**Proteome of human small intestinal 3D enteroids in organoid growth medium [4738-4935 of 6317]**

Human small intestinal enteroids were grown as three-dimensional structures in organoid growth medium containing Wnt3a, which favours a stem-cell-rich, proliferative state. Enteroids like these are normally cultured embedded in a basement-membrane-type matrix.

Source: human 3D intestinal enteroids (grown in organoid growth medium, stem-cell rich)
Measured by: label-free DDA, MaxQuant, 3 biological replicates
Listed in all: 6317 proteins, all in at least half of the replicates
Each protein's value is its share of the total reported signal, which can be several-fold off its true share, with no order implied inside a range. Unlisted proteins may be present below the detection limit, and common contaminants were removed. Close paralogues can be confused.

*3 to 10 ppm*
Mth938 domain-containing protein (AAMDC); Angio-associated migratory cell protein (AAMP); ATP-binding cassette sub-family A member 2 (ABCA2); Alpha/beta hydrolase domain-containing protein 17C (ABHD17C); Abl interactor 2 (ABI2); Disintegrin and metalloproteinase domain-containing protein 8 (ADAM8); Actin filament-associated protein 1 (AFAP1); RAC-beta serine/threonine-protein kinase (AKT2); Dol-P-Man:Man(5)GlcNAc(2)-PP-Dol alpha-1,3-mannosyltransferase (ALG3); Anaphase-promoting complex subunit 2 (ANAPC2); Ankyrin repeat and SAM domain-containing protein 1A (ANKS1A); Apoptotic protease-activating factor 1 (APAF1); DNA dC->dU-editing enzyme APOBEC-3B (APOBEC3B); Arginase-2, mitochondrial (ARG2); AT-rich interactive domain-containing protein 5B (ARID5B); Beta-arrestin-2 (ARRB2); Arginyl-tRNA--protein transferase 1 (ATE1); Phospholipid-transporting ATPase IA (ATP8A1); Zinc-alpha-2-glycoprotein (AZGP1); Beta-1,3-galactosyltransferase 6 (B3GALT6); Biogenesis of lysosome-related organelles complex 1 subunit 4 (BLOC1S4); Bridge-like lipid transfer protein family member 2 (BLTP2); BCL2/adenovirus E1B 19 kDa protein-interacting protein 3 (BNIP3).
UPF0449 protein C19orf25 (C19orf25); Glycoprotein-N-acetylgalactosamine 3-beta-galactosyltransferase 1 (C1GALT1); UPF0669 protein C6orf120 (C6orf120); Calmodulin-like protein 4 (CALML4); Cyclin-dependent kinase 13 (CDK13); CUGBP Elav-like family member 2 (CELF2); Centrosomal protein of 170 kDa (CEP170); Inhibitor of nuclear factor kappa-B kinase subunit alpha (CHUK); Calcium-activated chloride channel regulator 1 (CLCA1); Polyribonucleotide 5'-hydroxyl-kinase Clp1 (CLP1); Collagen alpha-1(XV) chain (COL15A1); COMM domain-containing protein 6 (COMMD6); Cytokine receptor-like factor 3 (CRLF3); Casein kinase I isoform epsilon (CSNK1E); Cytochrome b-245 light chain (CYBA); Cytochrome P450 4F2 (CYP4F2); DDB1- and CUL4-associated factor 11 (DCAF11); DET1- and DDB1-associated protein 1 (DDA1); Probable ATP-dependent RNA helicase DDX52 (DDX52); Differentially expressed in FDCP 6 homolog (DEF6); Dehydrogenase/reductase SDR family member 13 (DHRS13); Polyprenol dehydrogenase (DHRSX); DnaJ homolog subfamily B member 2 (DNAJB2).
ER degradation-enhancing alpha-mannosidase-like protein 3 (EDEM3); ETS-related transcription factor Elf-1 (ELF1); Autotaxin (ENPP2); Histone acetyltransferase p300 (EP300); ELKS/Rab6-interacting/CAST family member 1 (ERC1); General transcription and DNA repair factor IIH helicase/translocase subunit XPB (ERCC3); Coagulation factor XIII A chain (F13A1); Acyl-CoA (8-3)-desaturase (FADS1); FAST kinase domain-containing protein 1, mitochondrial (FASTKD1); Fibroblast growth factor-binding protein 1 (FGFBP1); FHF complex subunit HOOK-interacting protein 1A (FHIP1A); Bis(5'-adenosyl)-triphosphatase (FHIT); FH1/FH2 domain-containing protein 1 (FHOD1); FLYWCH family member 2 (FLYWCH2/FLYWCH1); Formin-binding protein 4 (FNBP4); Fos-related antigen 2 (FOSL2); Fucose-1-phosphate guanylyltransferase (FPGT); FUN14 domain-containing protein 2 (FUNDC2); Fucose mutarotase (FUOM); Gamma-aminobutyric acid receptor-associated protein-like 2 (GABARAPL2); Guanidinoacetate N-methyltransferase (GAMT); Transcription factor GATA-4 (GATA4); Glutamine amidotransferase-like class 1 domain-containing protein 1 (GATD1).
GTP cyclohydrolase 1 feedback regulatory protein (GCHFR); Beta-1,3-galactosyl-O-glycosyl-glycoprotein beta-1,6-N-acetylglucosaminyltransferase 3 (GCNT3); Lysophospholipase D GDPD3 (GDPD3); Glutathione hydrolase 7 (GGT7); Glycosyltransferase 8 domain-containing protein 1 (GLT8D1); Golgi reassembly-stacking protein 1 (GORASP1); Protein GPR107 (GPR107); Protein GPR108 (GPR108); General transcription factor 3C polypeptide 5 (GTF3C5); Putative GTP-binding protein 6 (GTPBP6); Translation factor GUF1, mitochondrial (GUF1); Histone deacetylase 7 (HDAC7); Hydroxymethylglutaryl-CoA synthase, mitochondrial (HMGCS2); Protein IMPACT (IMPACT); Inositol polyphosphate-4-phosphatase type I A (INPP4A); Integrator complex subunit 14 (INTS14); Integrator complex subunit 7 (INTS7); IQ motif and SEC7 domain-containing protein 2 (IQSEC2); Pre-mRNA-splicing factor ISY1 homolog (ISY1); Bifunctional arginine demethylase and lysyl-hydroxylase JMJD6 (JMJD6); Transcription factor JunB (JUNB); Kinase D-interacting substrate of 220 kDa (KIDINS220); Kinesin-like protein KIF3B (KIF3B).
Kinetochore-associated protein 1 (KNTC1); Ragulator complex protein LAMTOR4 (LAMTOR4); Lactase/phlorizin hydrolase (LCT); LETM1 domain-containing protein 1 (LETMD1); G-protein coupled receptor-associated protein LMBRD2 (LMBRD2); MAP kinase-activating death domain protein (MADD); Melanoma-associated antigen D1 (MAGED1); Microtubule-associated protein 1 light chain 3 beta (MAP1LC3B/MAP1LC3B2/MAP1LC3A); MAPK regulated corepressor interacting protein 2 (MCRIP2); eEF1A lysine and N-terminal methyltransferase (METTL13); Probable maltase-glucoamylase 2 (MGAM2); Alpha-1,6-mannosylglycoprotein 6-beta-N-acetylglucosaminyltransferase A (MGAT5); Protein MMP24OS (MMP24OS); Mitochondrial pyruvate carrier 1 (MPC1); Myelin protein zero-like protein 2 (MPZL2); rRNA methyltransferase 1, mitochondrial (MRM1); Large ribosomal subunit protein uL30m (MRPL30); Large ribosomal subunit protein bL34m (MRPL34); Large ribosomal subunit protein mL42 (MRPL42); Small ribosomal subunit protein bS21m (MRPS21); Mesothelin (MSLN); Phosphatidylinositol-3,5-bisphosphate 3-phosphatase MTMR14 (MTMR14); 5-taurinomethyluridine-[tRNA] synthase subunit MTO1, mitochondrial (MTO1).
Myelin regulatory factor (MYRF); Nuclear factor 1 A-type (NFIA); Nuclear transcription factor Y subunit alpha (NFYA); Nuclear transcription factor Y subunit beta (NFYB); 5'-nucleotidase domain-containing protein 3 (NT5DC3); Iron-sulfur cluster transfer protein NUBPL (NUBPL); Metalloendopeptidase OMA1, mitochondrial (OMA1); mRNA (2'-O-methyladenosine-N(6)-)-methyltransferase (PCIF1); Peroxisomal membrane protein 11A (PEX11A); GPI ethanolamine phosphate transferase 2, catalytic subunit (PIGG); Phosphatidylinositol 5-phosphate 4-kinase type-2 alpha (PIP4K2A); Pleckstrin homology domain-containing family A member 2 (PLEKHA2); Arginine/serine-rich protein PNISR (PNISR); DNA polymerase beta (POLB); DNA polymerase subunit gamma-2 (POLG2); DNA-directed RNA polymerases I, II, and III subunit RPABC5 (POLR2L); DNA-directed RNA polymerase III subunit RPC2 (POLR3B); Protein O-linked-mannose beta-1,2-N-acetylglucosaminyltransferase 1 (POMGNT1); Inositol hexakisphosphate and diphosphoinositol-pentakisphosphate kinase 2 (PPIP5K2); Neurabin-2 (PPP1R9B); Protein PRRC2B (PRRC2B); Exopolyphosphatase PRUNE1 (PRUNE1); Protein-tyrosine kinase 6 (PTK6).
Ras-related protein Rab-23 (RAB23); Ras-related protein Rab-24 (RAB24); RanBP-type and C3HC4-type zinc finger-containing protein 1 (RBCK1); RNA-binding protein with multiple splicing (RBPMS); RCC1 domain-containing protein 1 (RCCD1); CAAX prenyl protease 2 (RCE1); DNA-binding protein REPIN1 (REPIN1); DNA-binding protein RFX5 (RFX5); GTP-binding protein Rit1 (RIT1); E3 ubiquitin-protein ligase RNF31 (RNF31); Ribonuclease P protein subunit p25 (RPP25); Mitochondrial mRNA pseudouridine synthase RPUSD3 (RPUSD3); Scavenger receptor class B member 1 (SCARB1); Protein SDA1 homolog (SDAD1); Phosphatidylcholine:ceramide cholinephosphotransferase 2 (SGMS2); Mitochondrial glutathione transporter SLC25A40 (SLC25A40); Solute carrier family 26 member 6 (SLC26A6); Proton-coupled zinc antiporter SLC30A5 (SLC30A5); Glucose-6-phosphate exchanger SLC37A4 (SLC37A4); Solute carrier family 41 member 3 (SLC41A3); Nonsense-mediated mRNA decay factor SMG8 (SMG8); Sorting nexin-30 (SNX30); Sorting nexin-33 (SNX33).
Sorting nexin-8 (SNX8); Sorbin and SH3 domain-containing protein 1 (SORBS1); Kinetochore protein Spc24 (SPC24); SRSF protein kinase 2 (SRPK2); Protein TASOR (TASOR); Transcription elongation factor, mitochondrial (TEFM); Tuftelin-interacting protein 11 (TFIP11); Mitochondrial import inner membrane translocase subunit Tim10 B (TIMM10B); Mitochondrial import inner membrane translocase subunit Tim8 B (TIMM8B); Protein lifeguard 3 (TMBIM1); Transmembrane protein 209 (TMEM209); Trimethyllysine dioxygenase, mitochondrial (TMLHE); Transmembrane protein with metallophosphoesterase domain (TMPPE); Non-receptor tyrosine-protein kinase TNK1 (TNK1); Torsin-1B (TOR1B); Tumor protein p63-regulated gene 1-like protein (TPRG1L); E3 ubiquitin-protein ligase TRIM21 (TRIM21); Triple functional domain protein (TRIO); tRNA (uracil-5-)-methyltransferase homolog A (TRMT2A); Tetraspanin-6 (TSPAN6); Tetratricopeptide repeat protein 39B (TTC39B); Golgi apparatus membrane protein TVP23 homolog B (TVP23B/TVP23C); Peroxisomal leader peptide-processing protease (TYSND1).
Ubiquitin-conjugating enzyme E2 J1 (UBE2J1); Ubiquitin/ISG15-conjugating enzyme E2 L6 (UBE2L6); Ubiquitin-conjugating enzyme E2 Q1 (UBE2Q1); Ubiquitin domain-containing protein UBFD1 (UBFD1); Ubiquitin-conjugating enzyme E2 variant 3 (UEVLD); Vascular endothelial zinc finger 1 (VEZF1); Vacuolar ATPase assembly integral membrane protein VMA21 (VMA21); Vacuolar ATPase assembly protein VMA22 (VMA22); DNA repair protein XRCC1 (XRCC1); Xyloside xylosyltransferase 1 (XXYLT1); Y-box-binding protein 2 (YBX2); Zinc finger CCCH-type antiviral protein 1-like (ZC3HAV1L); Cytoplasmic 60S subunit biogenesis factor ZNF622 (ZNF622); Zinc finger protein 706 (ZNF706).